== TG 16:0_39:1 ==

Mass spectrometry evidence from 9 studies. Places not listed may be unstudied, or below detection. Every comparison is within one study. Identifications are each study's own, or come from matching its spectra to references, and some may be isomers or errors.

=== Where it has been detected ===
  blood plasma (Homo sapiens)  3 studies
  blood serum (Homo sapiens)  1 study
  umbilical cord blood plasma (Homo sapiens)  1 study
  T-47D cells (Homo sapiens)  1 study
  A549 cells (Homo sapiens)  1 study
  bone marrow-derived macrophages (Mus musculus)  1 study
  liver (Mus musculus)  1 study

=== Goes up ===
  bone marrow-derived macrophages from male C57BL/6J mice; TLR7 ligand (48 h) vs untreated: quantified only in TLR7 (n=4)
  bone marrow-derived macrophages from male C57BL/6J mice; TLR2 ligand (48 h) vs no ligand, both preloaded with acetylated LDL: 1.5x (n=4)
  bone marrow-derived macrophages from male C57BL/6J mice; TLR3 ligand (48 h) vs no ligand, both preloaded with acetylated LDL: 5.3x (n=4)
  bone marrow-derived macrophages from male C57BL/6J mice; TLR4 ligand (48 h) vs no ligand, both preloaded with acetylated LDL: 11x (n=4); this study has 2 more such comparisons
  bone marrow-derived macrophages differentiated in culture from C57BL/6J mice; TLR4 ligand (48 h) vs untreated: quantified only in TLR4 48 h (n=4)
  bone marrow-derived macrophages differentiated in culture from C57BL/6J mice; TLR7 ligand (48 h) vs untreated: quantified only in TLR7 48 h (n=4)
  bone marrow-derived macrophages from C57BL/6J mice; TLR7 ligand (48 h) vs untreated: quantified only in WT TLR7 (n=4)
  bone marrow-derived macrophages from C57BL/6J mice; TLR9 ligand (48 h) vs untreated: quantified only in WT TLR9 (n=4)
  bone marrow-derived macrophages from C57BL/6J mice, wild-type; interferon-gamma vs untreated: 3.4x (n=4)
  bone marrow-derived macrophages from C57BL/6J mice, wild-type; TLR3 ligand vs untreated: 17x (n=4)
  bone marrow-derived macrophages from C57BL/6J mice, wild-type; TLR4 ligand vs untreated: 14x (n=4)
  bone marrow-derived macrophages from C57BL/6J mice, wild-type; TLR4 ligand plus interferon-gamma vs untreated: 18x (n=4); this study has 3 more such comparisons
  human MCF-7 breast cancer cells; giredestrant (1 nM, 7 days) vs DMSO: 2.1x (n=4)
  human MCF-7 breast cancer cells; palbociclib (200 nM, 7 days) vs DMSO: 2.2x (n=4)
  human MCF-7 breast cancer cells; giredestrant plus palbociclib (7 days) vs DMSO: 6.2x (n=4)

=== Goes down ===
  liver of adult male mice; chronic 10% CCl4 vs olive oil control: 1.7x (n=6)
  human T-47D breast cancer cells; giredestrant (1 nM, 7 days) vs DMSO: 1.9x (n=4)
  human T-47D breast cancer cells; giredestrant plus palbociclib (7 days) vs DMSO: 3.1x (n=4)